Slc35d3 (Solute carrier family 35 member D3), Mus musculus

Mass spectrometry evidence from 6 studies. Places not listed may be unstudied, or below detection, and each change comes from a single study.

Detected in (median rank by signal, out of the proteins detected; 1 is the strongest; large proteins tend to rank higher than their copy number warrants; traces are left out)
  pancreatic islets | rank 4000 of 8400 (3 studies, 2800 to 4300)
  striatum | rank 4500 of 7200 (2 studies, 3800 to 5200)

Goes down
  pancreatic islets of female mice | beta-cell Vps41 knockout vs floxed control | 1.9-fold (n=3)

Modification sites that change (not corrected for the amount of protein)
  S366 phosphorylation (Q8BGF8): cortex of 4-6 week-old mice | TrkC D240A;D242A knock-in vs wild type | 2.1-fold lower (n=4)